## prx22, Peroxidase, Oryza sativa

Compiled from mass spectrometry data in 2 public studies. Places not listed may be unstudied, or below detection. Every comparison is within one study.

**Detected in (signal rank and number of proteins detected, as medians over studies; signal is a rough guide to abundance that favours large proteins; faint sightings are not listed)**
seedling: #580 of 4200 (1 study)
leaf (Oryza sativa with Schizotetranychus oryzae): #350 of 510 (1 study)

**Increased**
Schizotetranychus oryzae infestation vs control, in leaves of greenhouse-grown Oryza sativa cv. Nipponbare plants: 3.4× (n=3)